**rpsQ – 30S ribosomal protein S17, Flavobacterium johnsoniae [A5FMZ1]**

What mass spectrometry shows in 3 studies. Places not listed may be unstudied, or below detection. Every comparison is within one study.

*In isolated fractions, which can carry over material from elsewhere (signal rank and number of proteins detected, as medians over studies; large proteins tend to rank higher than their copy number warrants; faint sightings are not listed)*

cultured cells, 70S ribosomes  rank 11 of 81 (1 study)
cultured cells, outer membrane  rank 170 of 1800 (1 study)
cultured cells, membranes  rank 160 of 1600 (1 study)